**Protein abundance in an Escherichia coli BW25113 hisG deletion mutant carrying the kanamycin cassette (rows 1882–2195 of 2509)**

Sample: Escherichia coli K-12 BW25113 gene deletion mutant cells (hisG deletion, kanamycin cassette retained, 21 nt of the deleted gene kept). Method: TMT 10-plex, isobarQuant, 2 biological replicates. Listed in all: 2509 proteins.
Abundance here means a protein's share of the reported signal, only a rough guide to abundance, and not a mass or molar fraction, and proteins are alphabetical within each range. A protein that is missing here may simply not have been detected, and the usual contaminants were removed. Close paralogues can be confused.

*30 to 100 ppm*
  aaeR (HTH-type transcriptional activator AaeR)
  betA (Oxygen-dependent choline dehydrogenase)
  ccmH (Cytochrome c-type biogenesis protein CcmH)
  cecR (HTH-type transcriptional dual regulator CecR)
  clpS (ATP-dependent Clp protease adapter protein ClpS)
  cstA (Peptide transporter CstA)
  dcuC (Anaerobic C4-dicarboxylate transporter DcuC)
  dicA (HTH-type transcriptional regulator DicA)
  dmlR (HTH-type transcriptional regulator DmlR)
  dsbB (Disulfide bond formation protein B)
  dsdC (HTH-type transcriptional regulator DsdC)
  dsdX (D-serine transporter DsdX)
  entC (Isochorismate synthase EntC)
  eutL (Bacterial microcompartment shell protein EutL)
  fadH (2,4-dienoyl-CoA reductase [(2E)-enoyl-CoA-producing])
  fdoI (Formate dehydrogenase, cytochrome b556(fdo) subunit)
  fepB (Ferric enterobactin-binding periplasmic protein FepB)
  fetB (Probable iron export permease protein FetB)
  fimA (Type-1 fimbrial protein, A chain)
  flgK (Flagellar hook-associated protein 1)
  fliL (Flagellar protein FliL)
  gntT (High-affinity gluconate transporter)
  gsiB (Glutathione-binding protein GsiB)
  holA (DNA polymerase III subunit delta)
  holC (DNA polymerase III subunit chi)
  hpf (Ribosome hibernation promoting factor)
  ilvN (Acetolactate synthase isozyme 1 small subunit)
  inaA (Protein InaA)
  insC1 (Transposase InsC for insertion element IS2A)
  kdpD (Sensor protein KdpD)
  kefC (Glutathione-regulated potassium-efflux system protein KefC)
  lgoR (Probable HTH-type transcriptional regulator LgoR)
  lit (Cell death peptidase)
  lsrR (Transcriptional regulator LsrR)
  menI (1,4-dihydroxy-2-naphthoyl-CoA hydrolase)
  mltB (Membrane-bound lytic murein transglycosylase B)
  mqsA (Antitoxin MqsA)
  mraZ (Transcriptional regulator MraZ)
  msrA (Peptide methionine sulfoxide reductase MsrA)
  murR (HTH-type transcriptional regulator MurR)
  nagK (N-acetyl-D-glucosamine kinase)
  napC (Cytochrome c-type protein NapC)
  phoB (Phosphate regulon transcriptional regulatory protein PhoB)
  pqiC (Intermembrane transport lipoprotein PqiC)
  priB (Replication restart protein PriB)
  priC (Replication restart protein PriC)
  puuR (HTH-type transcriptional regulator PuuR)
  qseB (Transcriptional regulatory protein QseB)
  rnhA (Ribonuclease HI)
  rnm (5'-3' exoribonuclease Rnm)
  rpiB (Ribose-5-phosphate isomerase B)
  rsd (Regulator of sigma D)
  sanA (Protein SanA)
  speE (Polyamine aminopropyltransferase)
  tag (DNA-3-methyladenine glycosylase 1)
  tatB (Sec-independent protein translocase protein TatB)
  tatE (Sec-independent protein translocase protein TatE)
  tdcG (L-serine dehydratase TdcG)
  thiQ (Thiamine import ATP-binding protein ThiQ)
  thrP (Threonine/serine transporter ThrP)
  trpC (Tryptophan biosynthesis protein TrpCF)
  tusE (Sulfurtransferase TusE)
  ubiX (Flavin prenyltransferase UbiX)
  uraA (Uracil permease)
  xynR (HTH-type transcriptional regulator XynR)
  yafV (Omega-amidase YafV)
  ybfE (Uncharacterized protein YbfE)
  ybhB (UPF0098 protein YbhB)
  ybiW (Probable dehydratase YbiW)
  ybjN (Uncharacterized protein YbjN)
  ycaR (UPF0434 protein YcaR)
  yccF (Inner membrane protein YccF)
  yccS (Inner membrane protein YccS)
  yciB (Inner membrane-spanning protein YciB)
  yciN (Protein YciN)
  ycjW (Uncharacterized HTH-type transcriptional regulator YcjW)
  ydeM (Anaerobic sulfatase-maturating enzyme homolog YdeM)
  ydfZ (Putative selenoprotein YdfZ)
  yedS (Putative outer membrane protein YedS)
  yfaZ (Outer membrane protein YfaZ)
  yfcL (Uncharacterized protein YfcL)
  yfeW (Putative D-alanyl-D-alanine carboxypeptidase)
  yfiB (Putative lipoprotein YfiB)
  yfjD (UPF0053 inner membrane protein YfjD)
  ygdG (Flap endonuclease Xni)
  ygeY (Uncharacterized protein YgeY)
  yghG (Lipoprotein YghG)
  yhgE (Uncharacterized protein YhgE)
  yjaH (Uncharacterized protein YjaH)
  yjdJ (Uncharacterized protein YjdJ)
  yjeJ (Uncharacterized protein YjeJ)
  yjfP (Esterase YjfP)
  ykfB (Uncharacterized protein YkfB)
  ynaI (Low conductance mechanosensitive channel YnaI)
  ynfG (Probable anaerobic dimethyl sulfoxide reductase chain YnfG)
  yniB (Uncharacterized protein YniB)
  yoaE (UPF0053 inner membrane protein YoaE)
  ypdA (Sensor histidine kinase YpdA)
  yraQ (UPF0718 protein YraQ)
  zapE (Cell division protein ZapE)

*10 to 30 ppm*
  acrR (HTH-type transcriptional regulator AcrR)
  aegA (Putative oxidoreductase AegA)
  aer (Aerotaxis receptor)
  amiD (N-acetylmuramoyl-L-alanine amidase AmiD)
  appY (HTH-type transcriptional regulator AppY)
  argR (Arginine repressor)
  arnA (Bifunctional polymyxin resistance protein ArnA)
  aroL (Shikimate kinase 2)
  aroM (Protein AroM)
  artM (Arginine ABC transporter permease protein ArtM)
  baeS (Signal transduction histidine-protein kinase BaeS)
  bioA (Adenosylmethionine-8-amino-7-oxononanoate aminotransferase)
  bioB (Biotin synthase)
  bioD2 (ATP-dependent dethiobiotin synthetase BioD 2)
  bluR (HTH-type transcriptional repressor BluR)
  brnQ (Branched-chain amino acid permease BrnQ)
  btuF (Vitamin B12-binding protein)
  cadC (Transcriptional activator CadC)
  caiD (Carnitinyl-CoA dehydratase)
  ccmF (Cytochrome c-type biogenesis protein CcmF)
  cedA (Cell division activator CedA)
  chaA (Sodium-potassium/proton antiporter ChaA)
  chbF (6-phospho-beta-glucosidase)
  cheW (Chemotaxis protein CheW)
  clcA (H(+)/Cl(-) exchange transporter ClcA)
  coaE (Dephospho-CoA kinase)
  cobS (Adenosylcobinamide-GDP ribazoletransferase)
  comR (HTH-type transcriptional repressor ComR)
  cusR (Transcriptional regulatory protein CusR)
  dgoR (Galactonate operon transcriptional repressor)
  diaA (DnaA initiator-associating protein DiaA)
  dinD (DNA damage-inducible protein D)
  dinI (DNA damage-inducible protein I)
  dlsT (Probable serine transporter)
  dmsB (Anaerobic dimethyl sulfoxide reductase chain B)
  dnaT (Replication restart protein DnaT)
  dsbE (Thiol:disulfide interchange protein DsbE)
  elfC (Probable outer membrane usher protein ElfC)
  endA (Endonuclease-1)
  evgS (Sensor protein EvgS)
  fabR (HTH-type transcriptional repressor FabR)
  fepC (Ferric enterobactin transport ATP-binding protein FepC)
  flgG (Flagellar basal-body rod protein FlgG)
  flgH (Flagellar L-ring protein)
  flgI (Flagellar P-ring protein)
  flhA (Flagellar biosynthesis protein FlhA)
  fliP (Flagellar biosynthetic protein FliP)
  fliZ (Regulator of sigma S factor FliZ)
  folM (Dihydromonapterin reductase)
  frmR (Transcriptional repressor FrmR)
  ftsW (Probable peptidoglycan glycosyltransferase FtsW)
  gadC (Glutamate/gamma-aminobutyrate antiporter)
  galS (HTH-type transcriptional regulator GalS)
  garP (Probable galactarate/D-glucarate transporter GarP)
  glgX (Glycogen debranching enzyme)
  glpE (Thiosulfate sulfurtransferase GlpE)
  glrK (Sensor histidine kinase GlrK)
  glxK (Glycerate 3-kinase)
  gntK (Thermoresistant gluconokinase)
  gsiA (Glutathione import ATP-binding protein GsiA)
  gutM (Glucitol operon activator protein)
  hcxB (Hydroxycarboxylate dehydrogenase B)
  hisG (ATP phosphoribosyltransferase)
  hiuH (5-hydroxyisourate hydrolase)
  hspQ (Heat shock protein HspQ)
  idnD (L-idonate 5-dehydrogenase (NAD(P)(+)))
  ilvH (Acetolactate synthase isozyme 3 small subunit)
  ilvY (HTH-type transcriptional regulator IlvY)
  insE1 (Transposase InsE for insertion sequence IS3A)
  iscX (Protein IscX)
  kdpE (KDP operon transcriptional regulatory protein KdpE)
  ldcC (Constitutive lysine decarboxylase)
  leuD (3-isopropylmalate dehydratase small subunit)
  livK (Leucine-specific-binding protein)
  lsrB (Autoinducer 2-binding protein LsrB)
  lsrF (3-hydroxy-5-phosphonooxypentane-2,4-dione thiolase)
  lysP (Lysine-specific permease LysP)
  lysR (Transcriptional activator protein LysR)
  malI (Maltose regulon regulatory protein MalI)
  malS (Periplasmic alpha-amylase)
  malZ (Maltodextrin glucosidase)
  mdlA (Multidrug resistance-like ATP-binding protein MdlA)
  mdlB (Multidrug resistance-like ATP-binding protein MdlB)
  mdtE (Multidrug resistance protein MdtE)
  mdtK (Multidrug resistance protein MdtK)
  mepS (Murein DD-endopeptidase MepS/Murein LD-carboxypeptidase)
  metAS (Homoserine O-succinyltransferase)
  mlaB (Intermembrane phospholipid transport system binding protein MlaB)
  mliC (Membrane-bound lysozyme inhibitor of C-type lysozyme)
  mscL (Large-conductance mechanosensitive channel)
  msrP (Protein-methionine-sulfoxide reductase catalytic subunit MsrP)
  murJ (Lipid II flippase MurJ)
  napG (Ferredoxin-type protein NapG)
  napH (Ferredoxin-type protein NapH)
  nei (Endonuclease 8)
  nhaA (Na(+)/H(+) antiporter NhaA)
  nikR (Nickel-responsive regulator)
  nlpA (Lipoprotein 28)
  nrdE (Ribonucleoside-diphosphate reductase 2 subunit alpha)
  nudB (Dihydroneopterin triphosphate diphosphatase)
  pabC (Aminodeoxychorismate lyase)
  pdeB (Probable cyclic di-GMP phosphodiesterase PdeB)
  pdxI (Pyridoxine 4-dehydrogenase)
  phnO (Aminoalkylphosphonate N-acetyltransferase)
  phoR (Phosphate regulon sensor protein PhoR)
  pldB (Lysophospholipase L2)
  polB (DNA polymerase II)
  pqiA (Intermembrane transport protein PqiA)
  prkB (Probable phosphoribulokinase)
  prlF (Antitoxin PrlF)
  proY (Proline-specific permease ProY)
  pspF (Psp operon transcriptional activator)
  ptrB (Protease 2)
  queG (Epoxyqueuosine reductase)
  ratA (Ribosome association toxin RatA)
  rbsR (Ribose operon repressor)
  rcnR (Transcriptional repressor RcnR)
  recN (DNA repair protein RecN)
  recR (Recombination protein RecR)
  relB (Antitoxin RelB)
  relE (mRNA interferase toxin RelE)
  rfaH (Transcription antitermination protein RfaH)
  rhmD (L-rhamnonate dehydratase)
  rimI ([Ribosomal protein bS18]-alanine N-acetyltransferase)
  rmf (Ribosome modulation factor)
  rpiR (HTH-type transcriptional regulator RpiR)
  rpoH (RNA polymerase sigma factor RpoH)
  rspR (HTH-type transcriptional repressor RspR)
  rssB (Regulator of RpoS)
  rsxB (Ion-translocating oxidoreductase complex subunit B)
  rsxE (Ion-translocating oxidoreductase complex subunit E)
  rutR (HTH-type transcriptional regulator RutR)
  sapF (Putrescine export system ATP-binding protein SapF)
  satP (Succinate-acetate/proton symporter SatP)
  sdhC (Succinate dehydrogenase cytochrome b556 subunit)
  sodC (Superoxide dismutase [Cu-Zn])
  sstT (Serine/threonine transporter SstT)
  sufD (Iron-sulfur cluster assembly protein SufD)
  sufS (Cysteine desulfurase)
  tmcA (tRNA(Met) cytidine acetyltransferase TmcA)
  tolR (Tol-Pal system protein TolR)
  treR (HTH-type transcriptional regulator TreR)
  trg (Methyl-accepting chemotaxis protein III)
  trpR (Trp operon repressor)
  tusC (Protein TusC)
  ubiU (Ubiquinone biosynthesis protein UbiU)
  ugpC (sn-glycerol-3-phosphate import ATP-binding protein UgpC)
  ulaB (Ascorbate-specific PTS system EIIB component)
  ulaG (Probable L-ascorbate-6-phosphate lactonase UlaG)
  wecD (dTDP-fucosamine acetyltransferase)
  xdhB (Putative xanthine dehydrogenase FAD-binding subunit XdhB)
  xerD (Tyrosine recombinase XerD)
  xylA (Xylose isomerase)
  xylB (Xylulose kinase)
  xylR (Xylose operon regulatory protein)
  yacG (DNA gyrase inhibitor YacG)
  yadI (Putative phosphotransferase enzyme IIA component YadI)
  yafD (UPF0294 protein YafD)
  yajI (Uncharacterized lipoprotein YajI)
  ybdK (Putative glutamate--cysteine ligase 2)
  ybeY (Endoribonuclease YbeY)
  ybhF (Probable multidrug ABC transporter ATP-binding protein YbhF)
  ybjT (Putative NAD(P)-binding protein YbjT)
  ycaM (Inner membrane transporter YcaM)
  ycgJ (Uncharacterized protein YcgJ)
  ycgM (Oxaloacetate tautomerase YcgM)
  ycgR (Flagellar brake protein YcgR)
  ychA (UPF0162 protein YchA)
  ychJ (UPF0225 protein YchJ)
  yciI (Protein YciI)
  yciU (Putative double-stranded DNA mimic protein YciU)
  ycjN (Putative ABC transporter periplasmic-binding protein YcjN)
  ycjY (Uncharacterized protein YcjY)
  ydbH (Probable phospholipid transport protein YdbH)
  yddB (Uncharacterized protein YddB)
  yeaC (Uncharacterized protein YeaC)
  yeaE (Methylglyoxal reductase YeaE)
  yebG (Uncharacterized protein YebG)
  yedF (Putative sulfur carrier protein YedF)
  yeiG (S-formylglutathione hydrolase YeiG)
  yejL (UPF0352 protein YejL)
  yfeC (Uncharacterized protein YfeC)
  ygeA (Broad specificity amino-acid racemase YgeA)
  ygeW (Putative carbamoyltransferase YgeW)
  ygfF (Uncharacterized oxidoreductase YgfF)
  ygfX (Inner membrane protein YgfX)
  yggU (UPF0235 protein YggU)
  ygjH (tRNA-binding protein YgjH)
  yhaV (Ribonuclease toxin YhaV)
  yhhJ (Inner membrane transport permease YhhJ)
  yhjD (Inner membrane protein YhjD)
  yiaJ (DNA-binding transcriptional repressor YiaJ)
  yijO (Uncharacterized HTH-type transcriptional regulator YijO)
  yjbB (Putative inorganic phosphate export protein YjbB)
  yjbQ (UPF0047 protein YjbQ)
  yjdN (Protein YjdN)
  yjhH (Probable 2-dehydro-3-deoxy-D-pentonate aldolase YjhH)
  yjhP (Uncharacterized protein YjhP)
  yjiE (HTH-type transcriptional regulator YjiE)
  yjjA (Uncharacterized protein YjjA)
  yjjV (Uncharacterized metal-dependent hydrolase YjjV)
  ymdB (O-acetyl-ADP-ribose deacetylase)
  ynbE (Outer membrane lipoprotein YnbE)
  yneG (Uncharacterized protein YneG)
  yobA (Protein YobA)
  yphC (Uncharacterized zinc-type alcohol dehydrogenase-like protein YphC)
  yqaB (Fructose-1-phosphate phosphatase YqaB)
  yqeB (Uncharacterized protein YqeB)
  yqeG (Inner membrane transport protein YqeG)
  yqjG (Glutathionyl-hydroquinone reductase YqjG)
  yrdD (Uncharacterized protein YrdD)
  ysaA (Putative electron transport protein YsaA)
  ytjB (Probable inner membrane protein Smp)
  zapA (Cell division protein ZapA)